NP_001132944.1 – proteasome subunit alpha type-6 in Sus scrofa

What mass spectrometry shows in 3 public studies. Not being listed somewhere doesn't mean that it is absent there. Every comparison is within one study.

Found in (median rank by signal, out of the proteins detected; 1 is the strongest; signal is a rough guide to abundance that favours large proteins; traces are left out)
- muscle satellite cells | rank 400 of 2700 (1 study)
- heart | rank 450 of 1700 (1 study)
- skeletal muscle | rank 550 of 1800 (2 studies, 540 to 550)
- triceps brachii muscle | rank 420 of 950 (1 study)
- biceps femoris muscle | rank 450 of 910 (1 study)
- skeletal muscle (upper arm) | rank 760 of 1600 (1 study)
- skeletal muscle (thigh) | rank 810 of 1700 (1 study)